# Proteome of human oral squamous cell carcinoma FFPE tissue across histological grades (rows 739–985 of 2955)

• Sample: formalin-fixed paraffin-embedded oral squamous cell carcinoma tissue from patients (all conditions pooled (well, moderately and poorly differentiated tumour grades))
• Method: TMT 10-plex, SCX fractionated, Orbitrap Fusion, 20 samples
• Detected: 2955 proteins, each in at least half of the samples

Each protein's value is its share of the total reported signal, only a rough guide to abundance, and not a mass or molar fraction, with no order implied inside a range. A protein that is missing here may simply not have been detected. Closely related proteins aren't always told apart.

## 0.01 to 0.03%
1002819366 (NP_001307676.1#EVPL#2125#envoplakin isoform 1); 1010228567 (NP_001308498.1#CAMK2D#817#calcium/calmodulin-dependent protein kinase type II subunit delta isoform 9); 1017029493 (NP_001309423.1#GSS#2937#glutathione synthetase); 1034561572 (XP_016857724.1#C8B#732#PREDICTED: complement component C8 beta chain isoform X1); 1034568764 (XP_016871898.1#CISD1#55847#PREDICTED: CDGSH iron-sulfur domain-containing protein 1 isoform X1); 1034571448 (XP_016872531.1#FAM25E#643479#PREDICTED: protein FAM25D/E-like); 1034574070 (XP_016873359.1#PC#5091#PREDICTED: pyruvate carboxylase, mitochondrial isoform X1); 1034574611 (XP_016873515.1#PSMC3#5702#PREDICTED: 26S protease regulatory subunit 6A isoform X1); 1034577647 (XP_016874205.1#PTGES3#10728#PREDICTED: prostaglandin E synthase 3 isoform X1); 1034579538 (XP_016874792.1#LRP1#4035#PREDICTED: prolow-density lipoprotein receptor-related protein 1 isoform X1); 1034580048 (XP_016874946.1#VPS29#51699#PREDICTED: vacuolar protein sorting-associated protein 29 isoform X1); 1034590336 (XP_016877576.1#TMOD3#29766#PREDICTED: tropomodulin-3 isoform X1); 1034595505 (XP_016879016.1#SRL#6345#PREDICTED: sarcalumenin isoform X1); 1034628692 (XP_016884213.1#APOL2#23780#PREDICTED: apolipoprotein L2 isoform X2); 1034640529 (XP_016863890.1#SEPT11#55752#PREDICTED: septin-11 isoform X2); 1034651579 (XP_016866762.1#DEK#7913#PREDICTED: protein DEK isoform X1); 1034656800 (XP_016868076.1#ZYX#7791#PREDICTED: zyxin isoform X1); 1034659069 (XP_016868509.1#COX6C#1345#PREDICTED: cytochrome c oxidase subunit 6C isoform X1); 1034659998 (XP_011515282.2#FAM83H#286077#PREDICTED: protein FAM83H isoform X1); 1034675235 (XP_016885317.1#ZNF185#7739#PREDICTED: zinc finger protein 185 isoform X7); 109452591 (NP_003840.2#SUCLG1#8802#succinyl-CoA ligase); 110556636 (NP_203754.2#TNKS1BP1#85456#182 kDa tankyrase-1-binding protein); 11225260 (NP_003277.1#TOP1#7150#DNA topoisomerase 1); 112293277 (NP_055095.2#DNAJC8#22826#dnaJ homolog subfamily C member 8); 112380628 (NP_005552.3#LAMP1#3916#lysosome-associated membrane glycoprotein 1 precursor); 115298674 (NP_002499.2#NID1#4811#nidogen-1 precursor); 11559923 (NP_071496.1#EIF4H#7458#eukaryotic translation initiation factor 4H isoform 1); 116534937 (NP_001539.3#IFIT1#3434#interferon-induced protein with tetratricopeptide repeats 1 isoform 1).
116734847 (NP_000019.2#AGL#178#glycogen debranching enzyme isoform 1); 118402586 (NP_006699.2#GLO1#2739#lactoylglutathione lyase); 119220559 (NP_001072993.1#PAICS#10606#multifunctional protein ADE2 isoform 1); 119703755 (NP_002283.3#LAMB2#3913#laminin subunit beta-2 precursor); 12056473 (NP_061819.2#NANS#54187#sialic acid synthase); 124028525 (NP_005678.3#FARSB#10056#phenylalanine--tRNA ligase beta subunit); 124494247 (NP_001074419.1#MYO1C#4641#unconventional myosin-Ic isoform b); 13435364 (NP_077740.1#DSC2#1824#desmocollin-2 isoform Dsc2a preproprotein); 14043026 (NP_003752.2#VAMP8#8673#vesicle-associated membrane protein 8); 14110407 (NP_112740.1#HNRNPDL#9987#heterogeneous nuclear ribonucleoprotein D-like isoform a); 14141170 (NP_004730.2#MTA2#9219#metastasis-associated protein MTA2); 14249348 (NP_116120.1#TXNDC17#84817#thioredoxin domain-containing protein 17); 14574568 (NP_001614.3#AIF1#199#allograft inflammatory factor 1 isoform 3); 148727331 (NP_001092006.1#USP5#8078#ubiquitin carboxyl-terminal hydrolase 5 isoform 1); 148727341 (NP_009109.3#STRAP#11171#serine-threonine kinase receptor-associated protein); 149999606 (NP_006293.2#MOGS#7841#mannosyl-oligosaccharide glucosidase isoform 1); 149999611 (NP_003125.3#SRP14#6727#signal recognition particle 14 kDa protein isoform 1); 150010589 (NP_003632.3#IFITM1#8519#interferon-induced transmembrane protein 1); 155030216 (NP_001093869.1#PDS5A#23244#sister chromatid cohesion protein PDS5 homolog A isoform 1); 155722983 (NP_057376.2#TRAP1#10131#heat shock protein 75 kDa, mitochondrial isoform 1 precursor); 156416003 (NP_004159.2#SDHA#6389#succinate dehydrogenase [ubiquinone] flavoprotein subunit, mitochondrial isoform 1); 156523968 (NP_001609.2#PARP1#142#poly); 156523970 (NP_001613.2#AHSG#197#alpha-2-HS-glycoprotein preproprotein); 156564401 (NP_006169.2#NSF#4905#vesicle-fusing ATPase); 157502193 (NP_002808.3#PSMD13#5719#26S proteasome non-ATPase regulatory subunit 13 isoform 1); 166235176 (NP_055291.2#PDLIM3#27295#PDZ and LIM domain protein 3 isoform a); 167614485 (NP_006102.2#ACAA2#10449#3-ketoacyl-CoA thiolase, mitochondrial); 17933772 (NP_525127.1#S100A16#140576#protein S100-A16).
18491024 (NP_005691.2#DPP3#10072#dipeptidyl peptidase 3 isoform 1); 18677735 (NP_570721.1#PRRC1#133619#protein PRRC1 isoform 2); 189083844 (NP_001805.3#CTSC#1075#dipeptidyl peptidase 1 isoform a preproprotein); 192447430 (NP_001122301.1#CA1#759#carbonic anhydrase 1 isoform a); 193083183 (NP_597734.2#SYNPO2#171024#synaptopodin-2 isoform a); 194018520 (NP_002085.2#GSPT1#2935#eukaryotic peptide chain release factor GTP-binding subunit ERF3A isoform 1); 195539395 (NP_002797.3#PSMC6#5706#26S protease regulatory subunit 10B); 19557691 (NP_149351.1#SURF4#6836#surfeit locus protein 4 isoform 1); 195976807 (NP_002890.2#RBP1#5947#retinol-binding protein 1 isoform a); 19913432 (NP_004682.2#ATP6V0D1#9114#V-type proton ATPase subunit d 1); 19923345 (NP_006038.2#RBM12#10137#RNA-binding protein 12); 19923483 (NP_057406.2#RAB14#51552#ras-related protein Rab-14); 19923497 (NP_061936.2#EML4#27436#echinoderm microtubule-associated protein-like 4 isoform a); 20070228 (NP_006175.2#NUCB1#4924#nucleobindin-1 precursor); 20127454 (NP_004035.2#ATIC#471#bifunctional purine biosynthesis protein PURH); 20127457 (NP_004121.2#GYG1#2992#glycogenin-1 isoform 1); 20149675 (NP_077305.2#EFHD2#79180#EF-hand domain-containing protein D2); 206597445 (NP_569711.2#COL18A1#80781#collagen alpha-1(XVIII) chain isoform 3 preproprotein); 212276104 (NP_001131025.1#LRRFIP1#9208#leucine-rich repeat flightless-interacting protein 1 isoform 5); 21264315 (NP_644670.1#EHD4#30844#EH domain-containing protein 4); 21327701 (NP_631961.1#TAF15#8148#TATA-binding protein-associated factor 2N isoform 1); 21361647 (NP_006612.2#AHCYL1#10768#adenosylhomocysteinase 2 isoform a); 214010226 (NP_001135757.1#RPS24#6229#40S ribosomal protein S24 isoform d); 217272892 (NP_004238.3#EFTUD2#9343#116 kDa U5 small nuclear ribonucleoprotein component isoform a); 217330598 (NP_057164.3#GLOD4#51031#glyoxalase domain-containing protein 4); 21956645 (NP_665807.1#MTPN#136319#myotrophin); 223555917 (NP_848927.2#MTDH#92140#protein LYRIC); 224451142 (NP_001138926.1#STMN1#3925#stathmin isoform b).
22538442 (NP_001327.2#CTSZ#1522#cathepsin Z preproprotein); 22538467 (NP_002787.2#PSMB4#5692#proteasome subunit beta type-4); 228008400 (NP_001153149.1#SYNCRIP#10492#heterogeneous nuclear ribonucleoprotein Q isoform 6); 23110925 (NP_002789.1#PSMB6#5694#proteasome subunit beta type-6 isoform 1 precursor); 23110942 (NP_002781.2#PSMA5#5686#proteasome subunit alpha type-5 isoform 1); 23111038 (NP_003091.2#SNX2#6643#sorting nexin-2 isoform 1); 24308207 (NP_065761.1#LRRC47#57470#leucine-rich repeat-containing protein 47); 24797086 (NP_002262.3#IPO5#3843#importin-5); 256985100 (NP_001157940.1#TMED7-TICAM2#100302736#TRAM adaptor with GOLD domain isoform 1 precursor); 262527242 (NP_757345.2#TAPBP#6892#tapasin isoform 2 precursor); 27544939 (NP_060932.2#BRK1#55845#protein BRICK1); 289577080 (NP_001409.3#EIF4G2#1982#eukaryotic translation initiation factor 4 gamma 2 isoform 1); 296923763 (NP_001171904.1#PACSIN3#29763#protein kinase C and casein kinase substrate in neurons protein 3); 301601611 (NP_001180414.1#LIMS1#3987#LIM and senescent cell antigen-like-containing domain protein 1 isoform a); 31711992 (NP_001922.2#DLAT#1737#dihydrolipoyllysine-residue acetyltransferase component of pyruvate dehydrogenase complex, mitochondrial precursor); 33356174 (NP_002678.2#PNN#5411#pinin); 33469985 (NP_009201.2#FKBP9#11328#peptidyl-prolyl cis-trans isomerase FKBP9 isoform 1 precursor); 339409180 (NP_001229861.1#LSP1#4046#lymphocyte-specific protein 1 isoform 3); 37595752 (NP_919424.1#LBR#3930#lamin-B receptor); 380837121 (NP_004883.3#SEC22B#9554#vesicle-trafficking protein SEC22b precursor); 38327039 (NP_002145.3#HSPA4#3308#heat shock 70 kDa protein 4); 388240768 (NP_001252518.1#RTN3#10313#reticulon-3 isoform e); 39725636 (NP_059980.2#TMED9#54732#transmembrane emp24 domain-containing protein 9 precursor); 40316915 (NP_064601.3#RNPEP#6051#aminopeptidase B isoform a); 40805864 (NP_955392.1#TPD52L2#7165#tumor protein D54 isoform a); 41349456 (NP_002717.3#PREP#5550#prolyl endopeptidase); 41393602 (NP_958850.1#C1S#716#complement C1s subcomponent precursor); 422398832 (NP_001258708.1#PSMD6#9861#26S proteasome non-ATPase regulatory subunit 6 isoform 1).
42476296 (NP_003280.2#TPM2#7169#tropomyosin beta chain isoform Tpm2.2st); 42544159 (NP_006635.2#HSPH1#10808#heat shock protein 105 kDa isoform 1); 4502149 (NP_001634.1#APOA2#336#apolipoprotein A-II preproprotein); 4502511 (NP_001728.1#C9#735#complement component C9 precursor); 4502899 (NP_001824.1#CLTA#1211#clathrin light chain A isoform a); 4502901 (NP_001825.1#CLTB#1212#clathrin light chain B isoform a); 4503301 (NP_001350.1#DECR1#1666#2,4-dienoyl-CoA reductase, mitochondrial precursor); 4503337 (NP_001354.1#DKC1#1736#H/ACA ribonucleoprotein complex subunit 4 isoform 1); 4503475 (NP_001949.1#EEF1A2#1917#elongation factor 1-alpha 2); 4503507 (NP_001406.1#EIF2S3#1968#eukaryotic translation initiation factor 2 subunit 3); 4503513 (NP_003748.1#EIF3I#8668#eukaryotic translation initiation factor 3 subunit I); 4503515 (NP_003747.1#EIF3H#8667#eukaryotic translation initiation factor 3 subunit H); 4503519 (NP_003745.1#EIF3F#8665#eukaryotic translation initiation factor 3 subunit F); 4503937 (NP_001474.1#GBAS#2631#protein NipSnap homolog 2 isoform 1); 4504041 (NP_002061.1#GNAI2#2771#guanine nucleotide-binding protein G(i) subunit alpha-2 isoform 1); 4505021 (NP_002328.1#LRPAP1#4043#alpha-2-macroglobulin receptor-associated protein precursor); 4505363 (NP_002483.1#NDUFB5#4711#NADH dehydrogenase [ubiquinone] 1 beta subcomplex subunit 5, mitochondrial isoform 1 precursor); 4506191 (NP_002792.1#PSMB10#5699#proteasome subunit beta type-10 precursor); 4506201 (NP_002788.1#PSMB5#5693#proteasome subunit beta type-5 isoform 1); 4506289 (NP_002818.1#PTPN1#5770#tyrosine-protein phosphatase non-receptor type 1 isoform 1); 4506439 (NP_002884.1#RBBP7#5931#histone-binding protein RBBP7 isoform 2); 4506645 (NP_000990.1#RPL38#6169#60S ribosomal protein L38); 4506901 (NP_003008.1#SRSF3#6428#serine/arginine-rich splicing factor 3); 4506903 (NP_003760.1#SRSF9#8683#serine/arginine-rich splicing factor 9); 4507475 (NP_000350.1#TGM1#7051#protein-glutamine gamma-glutamyltransferase K); 4507725 (NP_000362.1#TTR#7276#transthyretin precursor); 4507947 (NP_003671.1#YARS#8565#tyrosine--tRNA ligase, cytoplasmic); 45545411 (NP_995314.1#NCKAP1#10787#nck-associated protein 1 isoform 2).
4557553 (NP_000108.1#EMD#2010#emerin); 46094058 (NP_005434.4#PAPSS1#9061#bifunctional 3'-phosphoadenosine 5'-phosphosulfate synthase 1); 46276893 (NP_996896.1#TCEB2#6923#transcription elongation factor B polypeptide 2 isoform b); 46852147 (NP_060530.3#IARS2#55699#isoleucine--tRNA ligase, mitochondrial precursor); 4757880 (NP_004716.1#BUB3#9184#mitotic checkpoint protein BUB3 isoform a); 4757960 (NP_004351.1#CDH1#999#cadherin-1 isoform 1 preproprotein); 4758328 (NP_004093.1#FABP3#2170#fatty acid-binding protein, heart isoform 2); 4758412 (NP_004472.1#GALNT2#2590#polypeptide N-acetylgalactosaminyltransferase 2 precursor); 4758484 (NP_004823.1#GSTO1#9446#glutathione S-transferase omega-1 isoform 1); 4758762 (NP_004530.1#NARS#4677#asparagine--tRNA ligase, cytoplasmic); 4758988 (NP_004152.1#RAB1A#5861#ras-related protein Rab-1A isoform 1); 4759098 (NP_004584.1#TRA2B#6434#transformer-2 protein homolog beta isoform 1); 4759140 (NP_004243.1#SLC9A3R1#9368#Na(+)/H(+) exchange regulatory cofactor NHE-RF1); 4759212 (NP_004598.1#TBCA#6902#tubulin-specific chaperone A isoform 2); 4759302 (NP_004729.1#VAPB#9217#vesicle-associated membrane protein-associated protein B/C isoform 1); 4826952 (NP_005038.1#PSMD5#5711#26S proteasome non-ATPase regulatory subunit 5 isoform 1); 4826960 (NP_005042.1#QARS#5859#glutamine--tRNA ligase isoform a); 4826972 (NP_005096.1#RBM8A#9939#RNA-binding protein 8A); 49574502 (NP_057327.2#CYB5R1#51706#NADH-cytochrome b5 reductase 1); 5031741 (NP_005871.1#DNAJA2#10294#dnaJ homolog subfamily A member 2); 5032087 (NP_005868.1#SF3A1#10291#splicing factor 3A subunit 1); 50659095 (NP_004719.2#DDX21#9188#nucleolar RNA helicase 2 isoform 1); 51100974 (NP_056009.1#MYO1D#4642#unconventional myosin-Id isoform 1); 514052670 (NP_001265485.1#ARPC3#10094#actin-related protein 2/3 complex subunit 3 isoform 1); 5174529 (NP_005902.1#MAT2A#4144#S-adenosylmethionine synthase isoform type-2); 5174613 (NP_005960.1#NAP1L4#4676#nucleosome assembly protein 1-like 4); 5174663 (NP_005971.1#S100P#6286#protein S100-P); 51873036 (NP_002532.2#OGDH#4967#2-oxoglutarate dehydrogenase, mitochondrial isoform 1 precursor).
530362268 (XP_005270751.1#MACF1#23499#PREDICTED: microtubule-actin cross-linking factor 1 isoform X1); 530366454 (XP_005273308.1#C4BPA#722#PREDICTED: C4b-binding protein alpha chain isoform X1); 530386029 (XP_005250462.1#SRRT#51593#PREDICTED: serrate RNA effector molecule homolog isoform X1); 530403248 (XP_005267462.1#NID2#22795#PREDICTED: nidogen-2 isoform X1); 530404534 (XP_005268080.1#SPTB#6710#PREDICTED: spectrin beta chain, erythrocytic isoform X1); 530407092 (XP_005254949.1#ANPEP#290#PREDICTED: aminopeptidase N isoform X1); 530409021 (XP_005255597.1#UBE2I#7329#PREDICTED: SUMO-conjugating enzyme UBC9 isoform X1); 530418930 (XP_005261041.1#MX2#4600#PREDICTED: interferon-induced GTP-binding protein Mx2 isoform X1); 530424559 (XP_005256320.1#NUP93#9688#PREDICTED: nuclear pore complex protein Nup93 isoform X1); 530426726 (XP_005266132.1#DPP7#29952#PREDICTED: dipeptidyl peptidase 2 isoform X1); 53692189 (NP_001120.3#AEBP1#165#adipocyte enhancer-binding protein 1 precursor); 540344518 (NP_001269374.1#EHD1#10938#EH domain-containing protein 1 isoform 2); 5453690 (NP_006136.1#DNAJB1#3337#dnaJ homolog subfamily B member 1 isoform 1); 5453998 (NP_006382.1#IPO7#10527#importin-7); 54607053 (NP_006827.1#GCN1#10985#eIF-2-alpha kinase activator GCN1); 54633312 (NP_036333.2#GLG1#2734#Golgi apparatus protein 1 isoform 1 precursor); 554506556 (NP_001272972.1#ACADM#34#medium-chain specific acyl-CoA dehydrogenase, mitochondrial isoform d precursor); 556695502 (NP_001273345.1#SUMO3#6612#small ubiquitin-related modifier 3 isoform 2); 55741709 (NP_067062.1#RBM25#58517#RNA-binding protein 25); 55749577 (NP_001142.2#SLC25A4#291#ADP/ATP translocase 1); 55956921 (NP_004490.2#HNRNPAB#3182#heterogeneous nuclear ribonucleoprotein A/B isoform b); 567757609 (NP_001274523.1#CLIC1#1192#chloride intracellular channel protein 1); 5730023 (NP_006657.1#RUVBL2#10856#ruvB-like 2 isoform 1); 578801390 (XP_006711559.1#TROVE2#6738#PREDICTED: 60 kDa SS-A/Ro ribonucleoprotein isoform X1); 578806039 (XP_006713191.1#IMPDH2#3615#PREDICTED: inosine-5'-monophosphate dehydrogenase 2 isoform X1); 578815184 (XP_006716347.1#CLU#1191#PREDICTED: clusterin isoform X1); 5803023 (NP_006807.1#LMAN2#10960#vesicular integral-membrane protein VIP36 precursor); 5803036 (NP_006796.1#HNRNPA0#10949#heterogeneous nuclear ribonucleoprotein A0).
5803106 (NP_006781.1#MYOT#9499#myotilin isoform a); 5803227 (NP_006817.1#YWHAQ#10971#14-3-3 protein theta); 5901922 (NP_008996.1#CDC37#11140#hsp90 co-chaperone Cdc37); 5902102 (NP_008869.1#SNRPD1#6632#small nuclear ribonucleoprotein Sm D1 isoform 1); 62241042 (NP_004437.2#EPRS#2058#bifunctional glutamate/proline--tRNA ligase); 62244044 (NP_001014446.1#OCIAD2#132299#OCIA domain-containing protein 2 isoform 1); 63252886 (NP_000908.2#P4HA1#5033#prolyl 4-hydroxylase subunit alpha-1 isoform 1 precursor); 664806097 (NP_001287789.1#DDX46#9879#probable ATP-dependent RNA helicase DDX46 isoform 1); 66932916 (NP_002736.3#MAPK1#5594#mitogen-activated protein kinase 1); 6715568 (NP_000935.1#PPP3CA#5530#serine/threonine-protein phosphatase 2B catalytic subunit alpha isoform isoform 1); 6912396 (NP_036335.1#GRHPR#9380#glyoxylate reductase/hydroxypyruvate reductase); 69354671 (NP_001020262.1#ABCF1#23#ATP-binding cassette sub-family F member 1 isoform a); 6996021 (NP_000388.2#CYBB#1536#cytochrome b-245 heavy chain); 70995211 (NP_001389.2#ECH1#1891#delta(3,5)-Delta(2,4)-dienoyl-CoA isomerase, mitochondrial precursor); 71565154 (NP_000662.3#ADH5#128#alcohol dehydrogenase class-3); 71773010 (NP_001025178.1#AP1G1#164#AP-1 complex subunit gamma-1 isoform a); 731441427 (NP_001289937.1#DDAH2#23564#N(G),N(G)-dimethylarginine dimethylaminohydrolase 2); 7330335 (NP_039234.1#CLIC4#25932#chloride intracellular channel protein 4); 73858568 (NP_000053.2#SERPING1#710#plasma protease C1 inhibitor precursor); 74136552 (NP_055969.1#MESDC2#23184#LDLR chaperone MESD precursor); 746576376 (NP_001290430.1#CNN2#1265#calponin-2 isoform d); 7657441 (NP_055706.1#PDAP1#11333#28 kDa heat- and acid-stable phosphoprotein); 7661666 (NP_056456.1#TES#26136#testin isoform 1); 767902514 (XP_011539049.1#CRYZ#1429#PREDICTED: quinone oxidoreductase isoform X1); 767909261 (XP_011507833.1#FLG2#388698#PREDICTED: filaggrin-2 isoform X1); 767914900 (XP_011531289.1#EIF2AK2#5610#PREDICTED: interferon-induced, double-stranded RNA-activated protein kinase isoform X1); 767931464 (XP_011530070.1#PALLD#23022#PREDICTED: palladin isoform X1); 767945597 (XP_011513739.1#CPVL#54504#PREDICTED: probable serine carboxypeptidase CPVL isoform X1).
767951784 (XP_011515831.1#LYN#4067#PREDICTED: tyrosine-protein kinase Lyn isoform X1); 767971684 (XP_011518869.1#A2ML1#144568#PREDICTED: alpha-2-macroglobulin-like protein 1 isoform X1); 767974325 (XP_011536676.1#PPP1R12A#4659#PREDICTED: protein phosphatase 1 regulatory subunit 12A isoform X1); 767992184 (XP_011522177.1#MYH10#4628#PREDICTED: myosin-10 isoform X7); 768013275 (XP_011527444.1#DSTN#11034#PREDICTED: destrin isoform X1); 768023240 (XP_011528149.1#PACSIN2#11252#PREDICTED: protein kinase C and casein kinase substrate in neurons protein 2 isoform X1); 768023906 (XP_011528297.1#EWSR1#2130#PREDICTED: RNA-binding protein EWS isoform X1); 768032625 (XP_011543857.1#RPS6KA3#6197#PREDICTED: ribosomal protein S6 kinase alpha-3 isoform X1); 7705373 (NP_057441.1#LIMA1#51474#LIM domain and actin-binding protein 1 isoform 2); 7705433 (NP_057175.1#EIF3L#51386#eukaryotic translation initiation factor 3 subunit L isoform 1); 7706131 (NP_057678.1#FKBP11#51303#peptidyl-prolyl cis-trans isomerase FKBP11 isoform 1 precursor); 83281438 (NP_003749.2#EIF3J#8669#eukaryotic translation initiation factor 3 subunit J isoform 1); 83700235 (NP_001958.2#EIF4A2#1974#eukaryotic initiation factor 4A-II); 909618061 (NP_001298127.1#AP2M1#1173#AP-2 complex subunit mu isoform c); 91208426 (NP_006436.3#PRPF8#10594#pre-mRNA-processing-splicing factor 8); 91718899 (NP_002737.2#MAPK3#5595#mitogen-activated protein kinase 3 isoform 1); 94721252 (NP_919415.2#VAPA#9218#vesicle-associated membrane protein-associated protein A isoform 2); 94721261 (NP_149124.3#CNP#1267#2',3'-cyclic-nucleotide 3'-phosphodiesterase); 960513905 (NP_001304712.1#TSTA3#7264#GDP-L-fucose synthase isoform 1); 9665248 (NP_000584.2#TAP1#6890#antigen peptide transporter 1 isoform 1); 981220796 (NP_077727.3#OGN#4969#mimecan isoform 1); 98986464 (NP_006818.3#TMED10#10972#transmembrane emp24 domain-containing protein 10 precursor); 9910280 (NP_064505.1#UGGT1#56886#UDP-glucose:glycoprotein glucosyltransferase 1 precursor).